Protein content of adult male Drosophila melanogaster heads (rows 1–349 of 3844)

Heads were separated by sieving from snap-frozen adult male fruit flies, either control (w1118) flies or flies with ubiquitous RNAi knockdown of chameau (chm). Chm is a MYST-family lysine acetyltransferase, the fly counterpart of human HBO1. This list comes from a portion of each whole-head digest that was set aside before acetyl-lysine peptides were enriched, so it reflects total protein rather than acetylated sites.

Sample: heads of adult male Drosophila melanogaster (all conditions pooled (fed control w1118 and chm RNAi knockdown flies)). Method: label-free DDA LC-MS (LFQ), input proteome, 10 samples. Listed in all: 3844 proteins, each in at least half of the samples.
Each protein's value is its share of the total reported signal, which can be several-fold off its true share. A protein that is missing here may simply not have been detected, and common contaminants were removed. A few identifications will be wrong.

- Neither inactivation nor afterpotential protein C (ninaC) [P10676] [5.1%]
- Myosin heavy chain, isoform T (Mhc) [M9NEP1] [3.6%]
- Ferritin light chain (Fer2LCH) [Q9VA83] [1.8%]
- Chaoptin (chp) [P12024] [1.4%]
- Phosphate carrier protein, mitochondrial (Mpcp2) [Q0E8E8] [1.2%]
- Spectrin beta chain (beta-Spec) [Q00963] [1.1%]
- Multifunctional fusion protein (P5CDh1) [Q9VNX4] [1.1%]
- Glycerol-3-phosphate dehydrogenase [NAD(+)], cytoplasmic (Gpdh1) [P13706] [1.1%]
- Larval serum protein 2 (Lsp2) [Q24388] [1%]
- ATP synthase subunit beta, mitochondrial (ATPsynbeta) [Q05825] [0.89%]
- ADP,ATP carrier protein (sesB) [Q26365] [0.84%]
- Beta-alanyl-dopamine/carcinine hydrolase (t) [Q9W369] [0.84%]
- Probable citrate synthase, mitochondrial (Cs1) [Q9W401] [0.79%]
- Synaptotagmin 1 (Syt1) [P21521] [0.78%]
- Mitochondrial trifunctional protein alpha subunit, isoform B (Mtpalpha) [Q8IPE8] [0.76%]
- Arginine kinase, isoform E (Argk) [A8JNP2] [0.75%]
- MORN repeat-containing protein 4 homolog (rtp) [Q9VN91] [0.74%]
- Tubulin alpha-3 chain (alphaTub84D/alphaTub84B) [P06605] [0.72%]
- Crystallin, isoform A (Crys) [Q9VKE2] [0.65%]
- Alcohol dehydrogenase (Adh) [P00334] [0.65%]
- Gamma-aminobutyric acid transaminase, isoform A (Gabat) [Q9VW68] [0.62%]
- Actin-57B (Act57B) [P53501] [0.61%]
- Tubulin beta-1 chain (betaTub56D) [Q24560] [0.6%]
- Glutamate dehydrogenase, mitochondrial (Gdh) [P54385] [0.58%]
- Aldo-keto reductase 1B (Ar1) [M9PF61] [0.56%]
- Cuticular protein 72Ec (Cpr72Ec) [Q9VV46] [0.54%]
- Peroxiredoxin 2540-2 (Prx2540-2) [Q7JX87] [0.53%]
- Neural conserved at 73EF, isoform I (Nc73EF) [A8JNU6] [0.51%]
- Glycogen phosphorylase (Glyp) [Q9XTL9] [0.48%]
- Very long-chain specific acyl-CoA dehydrogenase, mitochondrial (cg7461) [A1ZBJ2] [0.48%]
- Acyl-CoA-binding protein homolog (Acbp2) [P42281] [0.47%]
- Malate dehydrogenase, mitochondrial (Mdh2) [Q9VEB1] [0.46%]
- V-type proton ATPase subunit a (Vha100-1) [Q6NLA3] [0.45%]
- Fatty acid synthase 1, isoform C (FASN1) [B7Z001] [0.44%]
- Aconitate hydratase, mitochondrial (mAcon1) [Q9VIE8] [0.44%]
- Histone H4 (His4) [P84040] [0.42%]
- ATP synthase subunit alpha, mitochondrial (blw) [P35381] [0.41%]
- Acetyl-CoA carboxylase, isoform B (ACC) [Q7JV23] [0.41%]
- Retinin (retinin) [Q9VV36] [0.41%]
- Enolase (Eno) [P15007] [0.38%]
- Histone H3.3B (His3.3B/His3.3A) [C0HL67] [0.38%]
- Sodium/potassium-transporting ATPase subunit alpha (Atpalpha) [P13607] [0.37%]
- 14-3-3 protein zeta (14-3-3zeta) [P29310] [0.35%]
- Histone H2A.v (His2Av) [P08985] [0.35%]
- Apolipophorins (apolpp) [Q9V496] [0.35%]
- 9 kD basic protein (ATPsynE) [O77134] [0.35%]
- Fructose-bisphosphate aldolase (Ald1) [F3YDE2] [0.34%]
- Acetyl-coenzyme A synthetase (AcCoAS) [Q9VP61] [0.34%]
- GH01839p (Dmel\CG14762) [Q7K2X5] [0.33%]
- Pyruvate kinase (Pyk) [O62619] [0.32%]
- Fat body protein 2 (Pdh) [Q9VV42] [0.32%]
- Glyceraldehyde-3-phosphate dehydrogenase 2 (Gapdh2) [P07487] [0.31%]
- Transferrin (Tsf1) [Q9VWV6] [0.31%]
- Synapse-associated protein 47kD, isoform M (Sap47) [A0A4D6K595] [0.31%]
- Cuticular protein 49Ae (Cpr49Ae) [Q95RB2] [0.31%]
- Phosrestin-1 (Arr2) [P19107] [0.3%]
- G protein alpha q subunit (Galphaq) [P23625] [0.3%]
- Vesicle-fusing ATPase 1 (comt) [P46461] [0.3%]
- Peptidyl-prolyl cis-trans isomerase (Cyp1) [P25007] [0.27%]
- Aldehyde dehydrogenase (Aldh) [Q9VLC5] [0.27%]
- Myosin light chain alkali (Mlc1) [P06742] [0.27%]
- Phosphoglycerate kinase (Pgk) [Q01604] [0.26%]
- V-type proton ATPase subunit G (Vha13) [Q9XZH6] [0.26%]
- Probable isocitrate dehydrogenase [NAD] subunit alpha, mitochondrial (Idh3a) [Q9VWH4] [0.25%]
- Rab GDP dissociation inhibitor (Gdi) [Q9VLB7] [0.25%]
- 14-3-3 protein epsilon (14-3-3epsilon) [P92177] [0.24%]
- ATP synthase subunit O, mitochondrial (ATPsynO) [Q24439] [0.24%]
- Glyceraldehyde-3-phosphate dehydrogenase 1 (Gapdh1) [P07486] [0.24%]
- AT02348p (UQCR-C2) [Q9VV75] [0.24%]
- Enoyl-CoA hydratase, short chain 1, isoform A (Echs1) [Q7JR58] [0.24%]
- Intermembrane lipid transfer protein Vps13 (Vps13) [A1Z713] [0.23%]
- HL08109p (Acaa) [Q9VL70] [0.23%]
- Clathrin heavy chain (Chc) [P29742] [0.23%]
- Dynamin (shi) [P27619] [0.23%]
- BcDNA.GH08860 (Tps1) [Q9Y119] [0.22%]
- Pyruvate dehydrogenase E1 component subunit beta, mitochondrial (Pdhb) [Q7K5K3] [0.22%]
- Probable cytochrome P450 6d5 (Cyp6d5) [Q9VFP1] [0.22%]
- Myosin regulatory light chain 2 (Mlc2) [P18432] [0.22%]
- Calmodulin (Cam) [P62152] [0.22%]
- GEO11443p1 (UQCR-6.4) [Q500Y7] [0.21%]
- Enoyl-[acyl-carrier-protein] reductase, mitochondrial (Mecr) [Q9V6U9] [0.21%]
- Large ribosomal subunit protein uL14 (RpL23) [P48159] [0.21%]
- Neuropeptide-like 2 (Nplp2) [Q9VU58] [0.21%]
- Mitochondrial-processing peptidase subunit beta (UQCR-C1) [Q9VFF0] [0.2%]
- Amphiphysin, isoform B (Amph) [A0A0B4KEW6] [0.2%]
- Dihydrolipoyl dehydrogenase (E3) [Q9VVL7] [0.2%]
- Phenoloxidase 2 (PPO2) [Q9V521] [0.2%]
- Cytochrome c1, isoform A (Cyt-c1) [Q9VRL0] [0.2%]
- Cytochrome c oxidase subunit 5A, mitochondrial (COX5A) [Q94514] [0.2%]
- ATP synthase subunit (ATPsynG) [Q9VKM3] [0.2%]
- Sodium/potassium-transporting ATPase subunit beta-2 (nrv2) [Q24048] [0.2%]
- Voltage-dependent anion-selective channel (porin) [Q94920] [0.2%]
- Arylalkylamine N-acetyltransferase-like 7, isoform A (AANATL7) [Q9W4Y1] [0.19%]
- ATP synthase subunit d, mitochondrial (ATPsynD) [Q24251] [0.19%]
- tyrosinase (PPO1) [Q7K2W6] [0.19%]
- Uncharacterized protein, isoform A (Dmel\CG10237) [Q9I7M3] [0.19%]
- Fatty acid binding protein, isoform B (fabp) [Q9VGM2] [0.19%]
- Elongation factor 1-alpha 1 (eEF1alpha1) [P08736] [0.19%]
- Catalase (Cat) [P17336] [0.19%]
- V-type proton ATPase subunit d 1 (VhaAC39-1) [Q9W4P5] [0.18%]
- G protein alpha o subunit (Galphao) [P16378] [0.18%]
- Guanine nucleotide-binding protein subunit beta-2 (Gbeta76C) [P29829] [0.18%]
- Glutamate oxaloacetate transaminase 1, isoform A (Got1) [Q7K221] [0.18%]
- Large ribosomal subunit protein P2 (RpLP2) [P05389] [0.18%]
- acetyl-CoA C-acyltransferase (Mtpbeta) [Q9W1H8] [0.18%]
- transketolase (Tkt) [Q9VHN7] [0.17%]
- C-type lectin 27kD, isoform A (slf) [Q8SZK9] [0.17%]
- Short/branched chain specific acyl-CoA dehydrogenase, mitochondrial (GH07925p) [Q9VVU1] [0.17%]
- Eukaryotic translation elongation factor 2 (eEF2) [P13060] [0.17%]
- Cofilin/actin-depolymerizing factor homolog (tsr) [P45594] [0.17%]
- NADH dehydrogenase [ubiquinone] iron-sulfur protein 3, mitochondrial (ND-30) [Q9VZU4] [0.17%]
- Ferritin heavy chain (Fer1HCH) [Q7KRU8] [0.17%]
- Glutamine synthetase 2 cytoplasmic (Gs2) [P20478] [0.16%]
- Nervana 3, isoform E (nrv3) [M9PDX8] [0.16%]
- Calcium-transporting ATPase (SERCA) [A0A0B4LGB7] [0.16%]
- Opsin Rh1 (ninaE) [P06002] [0.16%]
- Cytochrome c oxidase subunit (COX6B) [Q9VWD1] [0.16%]
- Delta-1-pyrroline-5-carboxylate synthase (Dmel\CG7470) [Q9VNW6] [0.16%]
- Levy, isoform A (levy) [Q9W1N3] [0.16%]
- Succinate--CoA ligase (ScsbetaA) [A0A0B4JCW4] [0.16%]
- Mitochondrial 2-oxoglutarate/malate carrier protein (Dmel\CG1907) [Q9VAJ9] [0.16%]
- 3-hydroxyacyl-CoA dehydrogenase type-2 (scu) [O18404] [0.16%]
- Ejaculatory bulb-specific protein 3 (EbpIII) [Q9W1C9] [0.16%]
- Odorant-binding protein 44a, isoform A (Obp44a) [Q7K084] [0.16%]
- Histone H2B (His2B) [P02283] [0.15%]
- Superoxide dismutase [Cu-Zn] (Sod1) [P61851] [0.15%]
- Cytochrome c-2 (Cyt-c-p) [P84029] [0.15%]
- Small ribosomal subunit protein RACK1 (Rack1) [O18640] [0.15%]
- Histone H1 (His1) [P02255] [0.15%]
- Glycogen debranching enzyme (Dmel\CG9485) [Q86BS7] [0.14%]
- ATP-citrate synthase (ATPCL) [E2QCF1] [0.14%]
- Cytochrome c oxidase subunit 7A, mitochondrial (COX7A) [Q9VHS2] [0.14%]
- Mf5 protein (Mf) [Q9VFC7] [0.14%]
- ATP synthase subunit b, mitochondrial (ATPsynB) [Q94516] [0.14%]
- Prominin, isoform D (prom) [B7YZQ3] [0.14%]
- MICOS complex subunit MIC60 (Mitofilin) [A0A0B4KGN2] [0.14%]
- Adult cuticle protein 65Aa (Acp65Aa) [P91941] [0.14%]
- Heat shock protein 83 (Hsp83) [P02828] [0.14%]
- Transporter (Gat) [Q9V4E7] [0.14%]
- Cytochrome c oxidase subunit 2 (mt:CoII) [P00408] [0.14%]
- GM14349p (anon-WO0153538.36) [Q9VAC1] [0.13%]
- Chitinase-like protein Idgf4 (Idgf4) [Q9W303] [0.13%]
- Cytochrome b-c1 complex subunit 8 (UQCR-Q) [Q9VVH5] [0.13%]
- GH25425p (Dmel\CG6180) [Q9VK60] [0.13%]
- Inactivation-no-after-potential D protein (inaD) [Q24008] [0.13%]
- Cytochrome c oxidase subunit 4, isoform A (COX4) [Q9VIQ8] [0.13%]
- Uncharacterized protein, isoform A (ETFB) [Q0KHZ6] [0.13%]
- Putative ATP synthase subunit f, mitochondrial (ATPsynF) [Q9W141] [0.13%]
- Fasciclin-1 (Fas1) [P10674] [0.13%]
- GEO07453p1 (RpL26) [Q9VVU2] [0.13%]
- ATP synthase-coupling factor 6, mitochondrial (ATPsynCF6) [Q24407] [0.13%]
- Paramyosin, long form (Prm) [P35415] [0.13%]
- Dihydrolipoyllysine-residue succinyltransferase component of 2-oxoglutarate dehydrogenase complex, mitochondrial (Dlst) [Q9VGQ1] [0.13%]
- Bruchpilot, isoform J (brp) [A0A0B4K7K9] [0.12%]
- GS [Q9VVA4] [0.12%]
- Acetyl-CoA acetyltransferase 1, isoform A (Acat1) [Q9W3N9] [0.12%]
- NADH dehydrogenase [ubiquinone] flavoprotein 1, mitochondrial (ND-51) [Q9VMI3] [0.12%]
- Isocitric dehydrogenase subunit beta (Idh3b) [Q9VD58] [0.12%]
- 1,4-Alpha-Glucan branching enzyme (AGBE) [A1Z992] [0.12%]
- LP03547p (Srlp) [Q9VG69] [0.12%]
- Actin-87E (Act87E) [P10981] [0.12%]
- Guanine nucleotide-binding protein subunit gamma-e (Ggamma30A) [Q9NFZ3] [0.12%]
- Uncharacterized protein, isoform A (Dmel\CG10226) [Q9VRW2] [0.12%]
- Heat shock 70 kDa protein cognate 4 (Hsc70-4) [P11147] [0.12%]
- Esterase-6 (Est-6) [P08171] [0.11%]
- Actin-5C (Act5C) [P10987] [0.11%]
- Glycerol-3-phosphate dehydrogenase (Gpo1) [Q7K569] [0.11%]
- BcDNA.GH10614 (Ar3) [Q9Y112] [0.11%]
- Cuticular protein 49Ag (Cpr49Ag) [A1Z8Z3] [0.11%]
- Phosphoglycerate mutase (Pglym78) [Q9VAN7] [0.11%]
- Protein kinase shaggy (sgg) [P18431] [0.11%]
- Pyruvate carboxylase (PCB) [Q7KN97] [0.11%]
- Nucleoside diphosphate kinase (awd) [P08879] [0.11%]
- Malate dehydrogenase (Mdh1) [Q9VKX2] [0.11%]
- Succinate-semialdehyde dehydrogenase (Ssadh) [Q9VBP6] [0.11%]
- Ribosomal protein L6, isoform A (RpL6) [Q9V9W2] [0.11%]
- RH03309p (FOHSDR) [Q6NNV7] [0.11%]
- V-type proton ATPase catalytic subunit A isoform 1 (Vha68-1) [P48602] [0.11%]
- BcDNA.GH08312 (Sap-r) [Q9Y125] [0.11%]
- V-type proton ATPase subunit B (Vha55) [P31409] [0.11%]
- Protein eyes shut (eys) [A0A1F4] [0.11%]
- Protein hu-li tai shao (hts) [Q02645] [0.11%]
- dihydrolipoyllysine-residue acetyltransferase (Dlat) [Q9VM14] [0.11%]
- Eye-specific diacylglycerol kinase (rdgA) [Q09103] [0.11%]
- Succinate dehydrogenase [ubiquinone] flavoprotein subunit, mitochondrial (SdhA) [Q94523] [0.11%]
- palmitoyl-protein hydrolase (Apt1) [Q9I7R0] [0.11%]
- Succinate--CoA ligase [ADP/GDP-forming] subunit alpha, mitochondrial (Scsalpha1) [Q94522] [0.11%]
- Peroxiredoxin (Prx5) [Q960M4] [0.11%]
- UTP--glucose-1-phosphate uridylyltransferase (UGP) [E1JI91] [0.1%]
- Sterile20-like kinase, isoform F (Slik) [B7YZQ1] [0.1%]
- Glucose-6-phosphate isomerase (Pgi) [P52029] [0.1%]
- Tropomyosin-1, isoforms 9A/A/B (Tm1) [P06754] [0.1%]
- ATP synthase, delta subunit, isoform A (ATPsyndelta) [Q9W2X6] [0.1%]
- GH11762p (Dmel\CG9512) [Q9VY05] [0.1%]
- AP complex subunit beta (AP-1-2beta) [Q24253] [0.1%]
- Elongation factor 1-alpha 2 (eEF1alpha2) [P05303] [0.1%]
- Bifunctional phosphoribosylaminoimidazole carboxylase/phosphoribosylaminoimidazole succinocarboxamide synthetase (Paics) [Q9I7S8] [0.1%]
- Thioredoxin-2 (Trx2) [Q9V429] [0.099%]
- Guanine nucleotide-binding protein subunit beta-1 (Gbeta13F) [P26308] [0.099%]
- Proteasome subunit alpha type-4 (Prosalpha3) [P18053] [0.098%]
- Alpha-soluble NSF attachment protein (alphaSnap) [Q23983] [0.097%]
- Spectrin alpha chain (alpha-Spec) [P13395] [0.097%]
- Cytochrome b-c1 complex subunit Rieske, mitochondrial (RFeSP) [Q9VQ29] [0.096%]
- Isocitrate dehydrogenase (Idh) [Q7KUB1] [0.095%]
- HL02234p (Vajk3) [Q9V3Z9] [0.095%]
- Phosphatidylinositol-binding clathrin assembly protein LAP (lap) [Q9VI75] [0.095%]
- Failed axon connections (fax) [Q95RI5] [0.094%]
- Uncharacterized protein, isoform A (CG10727) [Q9VRR3] [0.094%]
- Staphylococcal nuclease domain-containing protein 1 (Tudor-SN) [Q9W0S7] [0.093%]
- Delta(3,5)-Delta(2,4)-dienoyl-CoA isomerase, mitochondrial (Dmel\CG9577) [Q9W5W8] [0.093%]
- Arginine kinase 1 (Argk1) [P48610] [0.093%]
- GEO07854p1 (TpnC25D) [Q9VMT2] [0.092%]
- Glutathione S-transferase D1 (GstD1) [P20432] [0.092%]
- ATP synthase subunit gamma, mitochondrial (ATPsyngamma) [O01666] [0.092%]
- Phosphoglucomutase 1 (Pgm1) [Q9VUY9] [0.091%]
- 6-phosphogluconate dehydrogenase, decarboxylating (Pgd) [P41572] [0.091%]
- MIP26555p1 (Dmel\CG5958) [Q9VM12] [0.089%]
- Cytochrome c oxidase subunit 5B, isoform A (COX5B) [Q9VMB9] [0.089%]
- NADH dehydrogenase (ubiquinone) 23 kDa subunit (ND-23) [Q9VF27] [0.089%]
- Pyruvate dehydrogenase E1 component subunit alpha (Pdha) [Q7KVX1] [0.088%]
- Phosphate carrier protein, mitochondrial (Mpcp1) [Q7JUS9] [0.086%]
- V-type proton ATPase subunit E (Vha26) [P54611] [0.086%]
- Protein disulfide-isomerase (Pdi) [P54399] [0.086%]
- Uncharacterized protein (CG4588) [R9PY51] [0.086%]
- Large ribosomal subunit protein eL28 (RpL28) [Q9VZS5] [0.086%]
- Large ribosomal subunit protein eL8 (RpL7A) [P46223] [0.085%]
- Muscle LIM protein 1 (Mlp60A) [P53777] [0.085%]
- Innexin inx2 (Inx2) [Q9V427] [0.085%]
- Prolyl endopeptidase (Dmel\CG5355) [Q9VKW5] [0.085%]
- Bacchus (Bacc) [Q9VQF7] [0.084%]
- Histone H2A (His2A) [P84051] [0.083%]
- Small ribosomal subunit protein uS5 (RpS2) [P31009] [0.083%]
- Thioredoxin reductase 1, mitochondrial (Trxr1) [P91938] [0.083%]
- Reticulon-like protein (Rtnl1) [E1JHT6] [0.083%]
- Calbindin-32 (Cbp53E) [P41044] [0.083%]
- Medium-chain specific acyl-CoA dehydrogenase, mitochondrial (Mcad) [Q9VSA3] [0.082%]
- Large ribosomal subunit protein eL31 (RpL31) [Q9V597] [0.082%]
- GEO09626p1 (ND-MLRQ) [Q8SYJ2] [0.081%]
- ATP-dependent RNA helicase WM6 (Hel25E) [Q27268] [0.08%]
- Peroxiredoxin 2 (Prx2) [Q9V3P0] [0.08%]
- Glutamate decarboxylase (Gad1) [P20228] [0.079%]
- Protein bangles and beads (bnb) [P29746] [0.079%]
- Protein bunched, class 2/F/G isoform (bun) [Q24523] [0.079%]
- Mitochondrial pyruvate carrier 1 (Mpc1) [Q7KSC4] [0.079%, detected in 9 of 10]
- Annexin B10 (AnxB10) [P22465] [0.078%]
- lysozyme (l(2)k04810) [Q7JYZ0] [0.078%]
- Z band alternatively spliced PDZ-motif protein 52, isoform X (Zasp52) [A0A126GUN6] [0.078%]
- ATP-dependent 6-phosphofructokinase (Pfk) [P52034] [0.078%]
- Serine/threonine-protein kinase N (Pkn) [A1Z7T0] [0.077%]
- Proline dehydrogenase (slgA) [A4V4U5] [0.076%]
- Peptidyl-prolyl cis-trans isomerase Fkbp12 (Fkbp12) [P48375] [0.076%]
- Immune induced molecule 33, isoform A (IM33) [Q9VQT8] [0.076%]
- cAMP-dependent protein kinase catalytic subunit 1 (Pka-C1) [P12370] [0.075%]
- Farnesoic acid O-methyl transferase domain-containing protein (Dmel\CG10527) [Q9W2M4] [0.075%]
- ribose-phosphate diphosphokinase (Dmel\CG6767) [Q9VT33] [0.075%]
- Small ribosomal subunit protein uS7A (RpS5a) [Q24186] [0.074%]
- Cystatin-like protein (Cys) [P23779] [0.074%]
- GH07049p (Dmel\CG6409) [Q9VTC3] [0.073%]
- Transient receptor potential protein (trp) [P19334] [0.073%]
- Heat shock protein 23 (Hsp23) [P02516] [0.073%]
- Regucalcin homologue (regucalcin) [Q9VYR1] [0.072%]
- Tropomyosin 2, isoform E (Tm2) [A0A0B4KHJ9] [0.072%]
- NADH dehydrogenase (Ubiquinone) B15 subunit (ND-B15) [Q6IDF5] [0.072%]
- Reduction of Rh1, isoform A (roh) [Q0E8X7] [0.072%]
- Malic enzyme (Men) [Q2QBM1] [0.071%]
- Ras-like GTP-binding protein Rho1 (Rho1) [P48148] [0.071%]
- Glutathione S transferase E12, isoform A (GstE12) [Q9XYZ9] [0.071%]
- Cuticular protein 62Bc, isoform A (Cpr62Bc) [Q9W077] [0.071%]
- Protein ROP (Rop) [Q07327] [0.07%]
- Transgelin (Chd64) [Q9VZI1] [0.07%]
- Uncharacterized protein, isoform B (HINT1) [Q86BQ4] [0.07%]
- GEO09659p1 (Dmel\CG13220) [Q6NP72] [0.07%]
- Elongation factor Tu (mEFTu1) [A1Z9E3] [0.069%]
- Upheld, isoform O (up) [M9PHR2] [0.069%]
- 1-phosphatidylinositol 4,5-bisphosphate phosphodiesterase (norpA) [X2JCI4] [0.068%]
- Moesin, isoform K (Moe) [C7LAH9] [0.068%]
- Inositol-3-phosphate synthase (Inos) [O97477] [0.068%]
- LD10016p (Dmel\CG2004) [Q9W3C3] [0.067%]
- alanine transaminase (ALT) [Q7KV27] [0.067%]
- Synapsin (Syn) [Q24546] [0.067%]
- UDP-glucuronosyltransferase (Ugt35B1) [Q9VGT0] [0.066%]
- Large ribosomal subunit protein uL10 (RpLP0) [P19889] [0.066%]
- Cyclope, isoform A (cype) [Q9VMS1] [0.065%]
- GH03305p (Phgdh) [Q9VKI8] [0.065%]
- ATP synthase F1 subunit epsilon (BcDNA:RE33866) [Q0E8X8] [0.064%]
- Cuticular protein 49Aa (Cpr49Aa) [A8DRW0] [0.064%]
- Cuticular protein 64Aa (Cpr64Aa) [Q9VZG2] [0.063%]
- Elongation factor 1-gamma (eEF1gamma) [Q9NJH0] [0.063%]
- Glutamine synthetase 1, mitochondrial (Gs1) [P20477] [0.062%]
- Aspartate aminotransferase (Got2) [Q9VQ61] [0.061%]
- J domain-containing protein (jdp) [Q9TVP3] [0.061%]
- Small ribosomal subunit protein uS2 (sta) [P38979] [0.061%]
- Protein kinase C, eye isozyme (inaC) [P13677] [0.06%]
- fumarate hydratase (Fum1) [Q9W3X6] [0.06%]
- AT24407p (Dmel\CG31974) [Q9VPK3] [0.06%]
- Acyl-CoA binding protein 1, isoform A (Acbp1) [Q9VLS4] [0.06%]
- Uncoordinated 115a, isoform E (Unc-115a) [A0A0B4LGZ0] [0.06%]
- Protein borderless (bdl) [Q9U4G1] [0.059%]
- Acetylcholinesterase (Ace) [P07140] [0.059%]
- G protein alpha s subunit (Galphas) [P20354] [0.058%]
- E1 ubiquitin-activating enzyme (Uba1) [Q8T0L3] [0.058%]
- RutC family protein UK114 (UK114) [Q9V3W0] [0.058%]
- Glycogenin, isoform D (Gyg) [A0A0B4K7X5] [0.057%]
- Nucleosome remodeling factor - 38kD, isoform B (Nurf-38) [B7YZQ7] [0.057%]
- GH05294p (rdhB) [Q9VD30] [0.057%]
- RH04334p (Vajk2) [Q8SZM2] [0.057%]
- Uncharacterized protein, isoform A (Dmel\CG31075) [Q9VB96] [0.057%]
- Prohibitin (Phb2) [A8DYI6] [0.056%]
- Triosephosphate isomerase (Tpi) [P29613] [0.056%]
- Immune-induced peptides (IMPPP) [Q8ML70] [0.056%]
- Alpha actinin, isoform G (Actn) [M9PGA7] [0.056%]
- Superoxide dismutase [Mn], mitochondrial (Sod2) [Q00637] [0.056%]
- BcDNA.GH02439 (BcDNA.GH02439) [Q9Y164] [0.056%]
- RE23625p (HspB8) [Q8IQW5] [0.056%]
- V-type proton ATPase subunit C (Vha44) [Q9V7N5] [0.056%]
- CDGSH iron-sulfur domain protein (Cisd) [Q9VAM6] [0.055%]
- Thioredoxin-dependent peroxide reductase, mitochondrial (Prx3) [Q9VEJ0] [0.055%]
- General odorant-binding protein 19d (Obp19d) [P54192] [0.055%]
- Glutathione peroxidase (PHGPx) [Q9VZQ8] [0.055%]
- Nucleoplasmin-like protein (Nlp) [Q27415] [0.055%]
- 4-hydroxyphenylpyruvate dioxygenase (Hpd) [Q9VPF3] [0.055%]
- Ubiquitin carboxyl-terminal hydrolase (Uch) [P35122] [0.055%]
- Large ribosomal subunit protein P1 (RpLP1) [P08570] [0.054%]
- Annexin B9 (AnxB9) [P22464] [0.053%]
- GH14654p (GstE1) [Q7KK90] [0.053%]
- AP-2 complex subunit alpha (AP-2alpha) [P91926] [0.053%]
- Large ribosomal subunit protein uL4 (RpL4) [P09180] [0.053%]
- Ccp84Ab (Ccp84Ab) [O97059] [0.053%]
- Prohibitin 1 (Phb1) [P24156] [0.053%]
- Protein NipSnap (Nipsnap) [Q9VXK0] [0.053%]
- Large ribosomal subunit protein eL30 (RpL30) [Q9VJ19] [0.053%]
- Cuticular protein 47Ea (Cpr47Ea) [A1Z8H1] [0.053%]
- Tubulin beta chain (betaTub97EF) [Q8MST5] [0.052%]
- Calreticulin (Calr) [P29413] [0.052%]
- Small ribosomal subunit protein eS7 (RpS7) [Q9VA91] [0.052%]
- Small ribosomal subunit protein uS10 (RpS20) [P55828] [0.052%]
- Malic enzyme (Men-b) [Q9VB69] [0.051%]
- Catenin alpha (alpha-Cat) [P35220] [0.051%]
- Large ribosomal subunit protein uL1 (RpL10Ab) [Q9VTP4] [0.051%]
- Probable cytochrome P450 313a1 (Cyp313a1) [Q9VFJ0] [0.051%]
- Kazachoc, isoform G (kcc) [A0A0B4LGD3] [0.051%]
- Amino acid transporter (Eaat1) [O77062] [0.051%]
- Carboxylic ester hydrolase (alpha-Est7) [Q9VIB5] [0.051%]
- Large ribosomal subunit protein eL32 (RpL32) [P04359] [0.05%]
- Bifunctional glutamate/proline--tRNA ligase (GluProRS) [P28668] [0.05%]
- Ras-related protein Rac1 (Rac1) [P40792] [0.05%]
- 26S proteasome non-ATPase regulatory subunit 1 (Rpn2) [Q9V3P6] [0.05%]
- Serine hydroxymethyltransferase (Shmt) [B7Z0X1] [0.05%]
- Profilin (chic) [P25843] [0.049%]

Proteins of the compound eye sit near the top, including the photoreceptor myosin NinaC, chaoptin, retinophilin (rtp), the carcinine hydrolase Tan (t) and retinin. Alongside them are head muscle myosin heavy chain, arginine kinase and mitochondrial energy-metabolism enzymes. Larval serum protein 2 and apolipophorins probably come from head fat body and hemolymph, and cuticular proteins reflect the exoskeleton that is included with whole heads.